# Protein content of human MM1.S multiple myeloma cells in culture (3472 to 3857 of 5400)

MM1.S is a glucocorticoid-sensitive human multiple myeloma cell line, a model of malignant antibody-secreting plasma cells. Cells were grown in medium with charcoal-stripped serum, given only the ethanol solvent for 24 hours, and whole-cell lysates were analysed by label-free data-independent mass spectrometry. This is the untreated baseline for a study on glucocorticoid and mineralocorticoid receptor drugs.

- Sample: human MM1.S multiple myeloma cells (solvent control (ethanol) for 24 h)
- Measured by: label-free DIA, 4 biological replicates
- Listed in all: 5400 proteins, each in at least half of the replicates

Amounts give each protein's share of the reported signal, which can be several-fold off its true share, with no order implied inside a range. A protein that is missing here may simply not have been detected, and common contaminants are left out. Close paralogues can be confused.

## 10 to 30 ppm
symbol	description
ABCB6	ATP-binding cassette sub-family B member 6
ADAM8	Disintegrin and metalloproteinase domain-containing protein 8
ADD3	Gamma-adducin
ADGB	Androglobin
ADH5	Alcohol dehydrogenase class-3
ADPGK	ADP-dependent glucokinase
AKAP17A	A-kinase anchor protein 17A
AKAP8	A-kinase anchor protein 8
AKR1B10	Aldo-keto reductase family 1 member B10
ALAD	Delta-aminolevulinic acid dehydratase
ALG9	Alpha-1,2-mannosyltransferase ALG9
ALKBH5	RNA demethylase ALKBH5
ALKBH7	Alpha-ketoglutarate-dependent dioxygenase alkB homolog 7, mitochondrial
AMPD3	AMP deaminase 3
ANKRD44	Serine/threonine-protein phosphatase 6 regulatory ankyrin repeat subunit B
APTX	Aprataxin
ARHGAP15	Rho GTPase-activating protein 15
ARID3A	AT-rich interactive domain-containing protein 3A
ARL2BP	ADP-ribosylation factor-like protein 2-binding protein
ARL6IP4	ADP-ribosylation factor-like protein 6-interacting protein 4
ASF1A	Histone chaperone ASF1A
ATF7IP	Activating transcription factor 7-interacting protein 1
BDH2	Dehydrogenase/reductase SDR family member 6
BET1L	BET1-like protein
BIRC6	Dual E2 ubiquitin-conjugating enzyme/E3 ubiquitin-protein ligase BIRC6
BLOC1S5	Biogenesis of lysosome-related organelles complex 1 subunit 5
BOLA3	BolA-like protein 3
BPTF	Nucleosome-remodeling factor subunit BPTF
BRD3	Bromodomain-containing protein 3
BRI3BP	BRI3-binding protein
BTAF1	TATA-binding protein-associated factor 172
C8orf82	UPF0598 protein C8orf82
CA2	Carbonic anhydrase 2
CAB39	Calcium-binding protein 39
CAMK1D	Calcium/calmodulin-dependent protein kinase type 1D
CCDC97	Coiled-coil domain-containing protein 97
CDK14	Cyclin-dependent kinase 14
CEP350	Centrosome-associated protein 350
CEP97	Centrosomal protein of 97 kDa
CERS6	Ceramide synthase 6
CETN2	Centrin-2
CETN3	Centrin-3
CHAF1A	Chromatin assembly factor 1 subunit A
CHEK2	Serine/threonine-protein kinase Chk2
CHMP3	Charged multivesicular body protein 3
CKS2	Cyclin-dependent kinases regulatory subunit 2
CLASP2	CLIP-associating protein 2
COG2	Conserved oligomeric Golgi complex subunit 2
COMMD3	COMM domain-containing protein 3
COMMD5	COMM domain-containing protein 5
COQ7	NADPH-dependent 3-demethoxyubiquinone 3-hydroxylase, mitochondrial
COQ9	Ubiquinone biosynthesis protein COQ9, mitochondrial
COX19	Cytochrome c oxidase assembly protein COX19
CPEB4	Cytoplasmic polyadenylation element-binding protein 4
CRADD	Death domain-containing protein CRADD
CTSA	Lysosomal protective protein
CUL5	Cullin-5
CXADR	Coxsackievirus and adenovirus receptor
CYFIP2	Cytoplasmic FMR1-interacting protein 2
DBR1	Lariat debranching enzyme
DBT	Lipoamide acyltransferase component of branched-chain alpha-keto acid dehydrogenase complex, mitochondrial
DCP1A	mRNA-decapping enzyme 1A
DCUN1D5	DCN1-like protein 5
DDX20	Probable ATP-dependent RNA helicase DDX20
DDX31	ATP-dependent DNA helicase DDX31
DENR	Density-regulated protein
DGKE	Diacylglycerol kinase epsilon
DGLUCY	D-glutamate cyclase, mitochondrial
DIP2B	Disco-interacting protein 2 homolog B
DLGAP5	Disks large-associated protein 5
DNLZ	DNL-type zinc finger protein
DNM3	Dynamin-3
DOCK4	Dedicator of cytokinesis protein 4
DPP9	Dipeptidyl peptidase 9
DPY19L1	Protein C-mannosyl-transferase DPY19L1
DPYD	Dihydropyrimidine dehydrogenase [NADP(+)]
EEF1AKMT4	EEF1A lysine methyltransferase 4
EEF2KMT	Protein-lysine N-methyltransferase EEF2KMT
EHBP1L1	EH domain-binding protein 1-like protein 1
EIF4EBP1	Eukaryotic translation initiation factor 4E-binding protein 1
EIPR1	EARP and GARP complex-interacting protein 1
ELMOD2	ELMO domain-containing protein 2
ENDOD1	Endonuclease domain-containing 1 protein
EPN1	Epsin-1
ERCC6L	DNA excision repair protein ERCC-6-like
ESF1	ESF1 homolog
EXD2	Exonuclease 3'-5' domain-containing protein 2
EXOG	Nuclease EXOG, mitochondrial
EXOSC3	Exosome complex component RRP40
EXOSC8	Exosome complex component RRP43
FAM107B	Protein FAM107B
FANCI	Fanconi anemia group I protein
FASTKD5	FAST kinase domain-containing protein 5, mitochondrial
FBXO45	F-box/SPRY domain-containing protein 1
FCHSD2	F-BAR and double SH3 domains protein 2
FER	Tyrosine-protein kinase Fer
FGD3	FYVE, RhoGEF and PH domain-containing protein 3
FHIP2A	FHF complex subunit HOOK interacting protein 2A
FKBP15	FK506-binding protein 15
FLAD1	FAD synthase
FLI1	Friend leukemia integration 1 transcription factor
FLNC	Filamin-C
FOXK1	Forkhead box protein K1
FTSJ1	tRNA (cytidine(32)/guanosine(34)-2'-O)-methyltransferase
FUNDC2	FUN14 domain-containing protein 2
GATM	Glycine amidinotransferase, mitochondrial
GCSAM	Germinal center-associated signaling and motility protein
GCSH	Glycine cleavage system H protein, mitochondrial
GDE1	Glycerophosphodiester phosphodiesterase 1
GEMIN6	Gem-associated protein 6
GINS3	DNA replication complex GINS protein PSF3
GK	Glycerol kinase
GLG1	Golgi apparatus protein 1
GMEB1	Glucocorticoid modulatory element-binding protein 1
GNPNAT1	Glucosamine 6-phosphate N-acetyltransferase
GOLGA4	Golgin subfamily A member 4
GON4L/YY1AP1	GON-4-like protein
GOPC	Golgi-associated PDZ and coiled-coil motif-containing protein
GOSR2	Golgi SNAP receptor complex member 2
GPCPD1	Glycerophosphocholine phosphodiesterase GPCPD1
GPN1	GPN-loop GTPase 1
GPR107	Protein GPR107
GSK3A	Glycogen synthase kinase-3 alpha
GTF2F2	General transcription factor IIF subunit 2
GTF3C2	General transcription factor 3C polypeptide 2
GTF3C3	General transcription factor 3C polypeptide 3
GTPBP10	GTP-binding protein 10
HARS2	Histidine--tRNA ligase, mitochondrial
HEATR5B	HEAT repeat-containing protein 5B
HERPUD1	Homocysteine-responsive endoplasmic reticulum-resident ubiquitin-like domain member 1 protein
HEXIM1	Protein HEXIM1
HIP1R	Huntingtin-interacting protein 1-related protein
HK2	Hexokinase-2
HLA-DRB1	HLA class II histocompatibility antigen, DRB1 beta chain
HMGN4	High mobility group nucleosome-binding domain-containing protein 4
HMMR	Hyaluronan mediated motility receptor
HPF1	Histone PARylation factor 1
HPS6	BLOC-2 complex member HPS6
ICOSLG	ICOS ligand
IFIH1	Interferon-induced helicase C domain-containing protein 1
IKBKB	Inhibitor of nuclear factor kappa-B kinase subunit beta
INAVA	Innate immunity activator protein
INPP5K	Inositol polyphosphate 5-phosphatase K
IRF2BP1	Interferon regulatory factor 2-binding protein 1
ITSN1	Intersectin-1
KDM3B	Lysine-specific demethylase 3B
KIDINS220	Kinase D-interacting substrate of 220 kDa
KIF1B	Kinesin-like protein KIF1B
KMT2B	Histone-lysine N-methyltransferase 2B
KNSTRN	Small kinetochore-associated protein
KPNA1	Importin subunit alpha-5
KPNA6	Importin subunit alpha-7
KYAT1	Kynurenine--oxoglutarate transaminase 1
LACTB2	Endoribonuclease LACTB2
LEO1	RNA polymerase-associated protein LEO1
LPCAT4	Lysophospholipid acyltransferase LPCAT4
MAEA	E3 ubiquitin-protein transferase MAEA
MASTL	Serine/threonine-protein kinase greatwall
MCC	Colorectal mutant cancer protein
MCFD2	Multiple coagulation factor deficiency protein 2
MEAF6	Chromatin modification-related protein MEAF6
MECP2	Methyl-CpG-binding protein 2
MED17	Mediator of RNA polymerase II transcription subunit 17
MED24	Mediator of RNA polymerase II transcription subunit 24
MED8	Mediator of RNA polymerase II transcription subunit 8
MED9	Mediator of RNA polymerase II transcription subunit 9
MEMO1	Protein MEMO1
METTL26	Methyltransferase-like 26
METTL2B	tRNA N(3)-cytidine methyltransferase METTL2B
MFN2	Mitofusin-2
MINK1	Misshapen-like kinase 1
MIOS	GATOR2 complex protein MIOS
MLH1	DNA mismatch repair protein Mlh1
MLLT1	Protein ENL
MOCS3	Adenylyltransferase and sulfurtransferase MOCS3
MRPL33	Large ribosomal subunit protein bL33m
MRPL34	Large ribosomal subunit protein bL34m
MRPS18B	Small ribosomal subunit protein mS40
MSRB2	Methionine-R-sulfoxide reductase B2, mitochondrial
MTIF3	Translation initiation factor IF-3, mitochondrial
MTM1	Myotubularin
MTMR1	Phosphatidylinositol-3-phosphate phosphatase MTMR1
MTMR14	Phosphatidylinositol-3,5-bisphosphate 3-phosphatase MTMR14
MVB12A	Multivesicular body subunit 12A
MYO9B	Unconventional myosin-IXb
N4BP2	NEDD4-binding protein 2
NBAS	NBAS subunit of NRZ tethering complex
NBN	Nibrin
NCOA3	Nuclear receptor coactivator 3
NELFCD	Negative elongation factor C/D
NIPBL	Nipped-B-like protein
NLE1	Notchless protein homolog 1
NMNAT1	Nicotinamide/nicotinic acid mononucleotide adenylyltransferase 1
NPC1	NPC intracellular cholesterol transporter 1
NPC2	NPC intracellular cholesterol transporter 2
NT5C2	Cytosolic purine 5'-nucleotidase
NTHL1	Endonuclease III-like protein 1
NUDCD1	NudC domain-containing protein 1
NUP58	Nucleoporin p58/p45
OCIAD2	OCIA domain-containing protein 2
OCLN	Occludin
OPRK1	Kappa-type opioid receptor
ORC1	Origin recognition complex subunit 1
ORC6	Origin recognition complex subunit 6
OSBPL9	Oxysterol-binding protein-related protein 9
OTULIN	Ubiquitin thioesterase otulin
PARD3	Partitioning defective 3 homolog
PCCA	Propionyl-CoA carboxylase alpha chain, mitochondrial
PCCB	Propionyl-CoA carboxylase beta chain, mitochondrial
PCM1	Pericentriolar material 1 protein
PDCL3	Phosducin-like protein 3
PDE5A	cGMP-specific 3',5'-cyclic phosphodiesterase
PDZD11	PDZ domain-containing protein 11
PEG10	Retrotransposon-derived protein PEG10
PEX5	Peroxisomal targeting signal 1 receptor
PFKFB2	6-phosphofructo-2-kinase/fructose-2,6-bisphosphatase 2
PHIP	PH-interacting protein
PICALM	Phosphatidylinositol-binding clathrin assembly protein
PIK3CG	Phosphatidylinositol 4,5-bisphosphate 3-kinase catalytic subunit gamma isoform
POGLUT2	Protein O-glucosyltransferase 2
POLR2G	DNA-directed RNA polymerase II subunit RPB7
POLR3A	DNA-directed RNA polymerase III subunit RPC1
PPFIA1	Liprin-alpha-1
PPFIA2/PPFIA1	Liprin-alpha-2
PPP1R12C	Protein phosphatase 1 regulatory subunit 12C
PPP1R16B	Protein phosphatase 1 regulatory inhibitor subunit 16B
PPP1R21	Protein phosphatase 1 regulatory subunit 21
PPP4C	Serine/threonine-protein phosphatase 4 catalytic subunit
PPT1	Palmitoyl-protein thioesterase 1
PRCP	Lysosomal Pro-X carboxypeptidase
PRDM2	PR domain zinc finger protein 2
PRIM2	DNA primase large subunit
PRORP	Mitochondrial ribonuclease P catalytic subunit
PRRC2B	Protein PRRC2B
PSMB5	Proteasome subunit beta type-5
PTCD1	Pentatricopeptide repeat-containing protein 1, mitochondrial
PTP4A1	Protein tyrosine phosphatase type IVA 1
PTPMT1	Phosphatidylglycerophosphatase and protein-tyrosine phosphatase 1
PTPN23	Tyrosine-protein phosphatase non-receptor type 23
R3HCC1	R3H and coiled-coil domain-containing protein 1
RAB28	Ras-related protein Rab-28
RAB4B	Ras-related protein Rab-4B
RABGAP1	Rab GTPase-activating protein 1
RAD51AP1	RAD51-associated protein 1
RALA	Ras-related protein Ral-A
RALGAPB	Ral GTPase-activating protein subunit beta
RASA3	Ras GTPase-activating protein 3
RASA4	Ras GTPase-activating protein 4
RB1	Retinoblastoma-associated protein
RBBP5	Retinoblastoma-binding protein 5
RBBP9	Serine hydrolase RBBP9
RBM15B	Putative RNA-binding protein 15B
RBM47	RNA-binding protein 47
RBX1	E3 ubiquitin-protein ligase RBX1
RCOR1	REST corepressor 1
RETREG3	Reticulophagy regulator 3
RFX1	MHC class II regulatory factor RFX1
RFX5	DNA-binding protein RFX5
RIOK2	Serine/threonine-protein kinase RIO2
RNF126	E3 ubiquitin-protein ligase RNF126
RPF2	Ribosome production factor 2 homolog
RPS6KA1	Ribosomal protein S6 kinase alpha-1
RPS6KB1	Ribosomal protein S6 kinase beta-1
RTF2	Replication termination factor 2
SAP130	Histone deacetylase complex subunit SAP130
SAP30	Histone deacetylase complex subunit SAP30
SCAF4	SR-related and CTD-associated factor 4
SCAF8	SR-related and CTD-associated factor 8
SCFD2	Sec1 family domain-containing protein 2
SCLY	Selenocysteine lyase
SDHAF2	Succinate dehydrogenase assembly factor 2, mitochondrial
SEPTIN10	Septin-10
SFXN4	Sideroflexin-4
SIRT3	NAD-dependent protein deacetylase sirtuin-3, mitochondrial
SLAIN2	SLAIN motif-containing protein 2
SLC12A6	Solute carrier family 12 member 6
SLC19A1	Reduced folate transporter
SLC27A2	Long-chain fatty acid transport protein 2
SLC30A9	Proton-coupled zinc antiporter SLC30A9, mitochondrial
SLMAP	Sarcolemmal membrane-associated protein
SMG9	Nonsense-mediated mRNA decay factor SMG9
SMYD3	Histone-lysine N-methyltransferase SMYD3
SMYD5	Protein-lysine N-trimethyltransferase SMYD5
SNIP1	Smad nuclear-interacting protein 1
SNX15	Sorting nexin-15
SNX17	Sorting nexin-17
SNX18	Sorting nexin-18
SPAST	Spastin
SPECC1L	Cytospin-A
SPPL2A	Signal peptide peptidase-like 2A
SRR	Serine racemase
STK11IP	Serine/threonine-protein kinase 11-interacting protein
STX18	Syntaxin-18
SULT1A3/SULT1A4	Sulfotransferase 1A3
SURF6	Surfeit locus protein 6
SWAP70	Switch-associated protein 70
SYNRG	Synergin gamma
TAF9B	Transcription initiation factor TFIID subunit 9B
TARS3	Threonine--tRNA ligase 2, cytoplasmic
TBC1D1	TBC1 domain family member 1
TBC1D13	TBC1 domain family member 13
TBC1D25	TBC1 domain family member 25
TBK1	Serine/threonine-protein kinase TBK1
TCAF2	TRPM8 channel-associated factor 2
TCF25	Ribosome quality control complex subunit TCF25
TDRD7	Tudor domain-containing protein 7
TEP1	Telomerase protein component 1
THEM6	Protein THEM6
THOC2	THO complex subunit 2
TIMM22	Mitochondrial import inner membrane translocase subunit Tim22
TIMM29	Mitochondrial import inner membrane translocase subunit Tim29
TJP1	Tight junction protein 1
TK2	Thymidine kinase 2, mitochondrial
TMC6	Transmembrane channel-like protein 6
TMC8	Transmembrane channel-like protein 8
TMEM102	Transmembrane protein 102
TMEM11	Transmembrane protein 11, mitochondrial
TMEM205	Transmembrane protein 205
TMEM223	Transmembrane protein 223
TMUB1	Transmembrane and ubiquitin-like domain-containing protein 1
TNIP1	TNFAIP3-interacting protein 1
TNRC6A	Trinucleotide repeat-containing gene 6A protein
TONSL	Tonsoku-like protein
TP53BP1	TP53-binding protein 1
TP53BP2	Apoptosis-stimulating of p53 protein 2
TP53I3	Quinone oxidoreductase PIG3
TPST2	Protein-tyrosine sulfotransferase 2
TRAPPC12	Trafficking protein particle complex subunit 12
TRAPPC8	Trafficking protein particle complex subunit 8
TRMT61A	tRNA (adenine(58)-N(1))-methyltransferase catalytic subunit TRMT61A
TRPV2	Transient receptor potential cation channel subfamily V member 2
TSR2	Pre-rRNA-processing protein TSR2 homolog
TTC13	Tetratricopeptide repeat protein 13
TTC27	Tetratricopeptide repeat protein 27
TTC4	Tetratricopeptide repeat protein 4
TUBB3/TUBB6	Tubulin beta-3 chain
TUBGCP3	Gamma-tubulin complex component 3
TXNIP	Thioredoxin-interacting protein
UAP1L1	UDP-N-acetylhexosamine pyrophosphorylase-like protein 1
UBAC1	Ubiquitin-associated domain-containing protein 1
UBE2E3/UBE2E2	Ubiquitin-conjugating enzyme E2 E3
UBE4A	Ubiquitin conjugation factor E4 A
UBL7	Ubiquitin-like protein 7
UBXN6	UBX domain-containing protein 6
UHRF2	E3 ubiquitin-protein ligase UHRF2
UIMC1	BRCA1-A complex subunit RAP80
UQCC2	Ubiquinol-cytochrome c reductase complex assembly factor 2
UQCC6	Ubiquinol-cytochrome c reductase complex assembly factor 6
URB1	Nucleolar pre-ribosomal-associated protein 1
URI1	Unconventional prefoldin RPB5 interactor 1
USP16	Ubiquitin carboxyl-terminal hydrolase 16
USP19	Ubiquitin carboxyl-terminal hydrolase 19
UTP20	Small subunit processome component 20 homolog
UTP25	U3 small nucleolar RNA-associated protein 25 homolog
VAMP3	Vesicle-associated membrane protein 3
VCPIP1	Deubiquitinating protein VCPIP1
VPS33A	Vacuolar protein sorting-associated protein 33A
VTI1B	Vesicle transport through interaction with t-SNAREs homolog 1B
WBP2	WW domain-binding protein 2
WDHD1	WD repeat and HMG-box DNA-binding protein 1
WDR13	WD repeat-containing protein 13
WDR44	WD repeat-containing protein 44
WDR6	tRNA (34-2'-O)-methyltransferase regulator WDR6
WDR75	WD repeat-containing protein 75
WDSUB1	WD repeat, SAM and U-box domain-containing protein 1
WRNIP1	ATPase WRNIP1
XPA	DNA repair protein complementing XP-A cells
XPC	DNA repair protein complementing XP-C cells
XPO7	Exportin-7
YEATS2	YEATS domain-containing protein 2
YOD1	Ubiquitin thioesterase OTU1
YTHDF2	YTH domain-containing family protein 2
ZC3H7A	Zinc finger CCCH domain-containing protein 7A
ZDHHC5	Palmitoyltransferase ZDHHC5
ZFAND1	AN1-type zinc finger protein 1
ZFC3H1	Zinc finger C3H1 domain-containing protein
ZFP91	E3 ubiquitin-protein ligase ZFP91
ZGPAT	Zinc finger CCCH-type with G patch domain-containing protein
ZMYM3	Zinc finger MYM-type protein 3
ZNF22	Zinc finger protein 22
ZNF652	Zinc finger protein 652
ZNF687	Zinc finger protein 687
ZNG1B/ZNG1A	Zinc-regulated GTPase metalloprotein activator 1B
ZNHIT2	Zinc finger HIT domain-containing protein 2
ZNRF2	E3 ubiquitin-protein ligase ZNRF2
ZZEF1	Zinc finger ZZ-type and EF-hand domain-containing protein 1